PS 41:1

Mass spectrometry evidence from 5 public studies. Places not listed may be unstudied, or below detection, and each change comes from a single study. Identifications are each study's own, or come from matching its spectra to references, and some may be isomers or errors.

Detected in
* medulla (Mus musculus) — 2 studies
* midbrain (Mus musculus) — 2 studies
* pons (Mus musculus) — 2 studies
* thalamus (Mus musculus) — 2 studies
* skeletal muscle (Danio rerio) — 1 study
* brain (Mus musculus) — 1 study
* sciatic nerve (Mus musculus) — 1 study
* cerebral cortex (Mus musculus) — 1 study
* cerebellum (Mus musculus) — 1 study
* hippocampus (Mus musculus) — 1 study
* hypothalamus (Mus musculus) — 1 study
* olfactory bulb (Mus musculus) — 1 study
* basal ganglia (Mus musculus) — 1 study

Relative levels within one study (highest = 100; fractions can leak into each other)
* Mus musculus: pons 100, medulla 92, thalamus 69, cerebellum 64, down to olfactory bulb 27

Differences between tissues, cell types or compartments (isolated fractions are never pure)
* cerebellum vs cerebral cortex, in brain regions of 92-week-old wild-type C57BL/6N mice: 1.7x higher (n=16)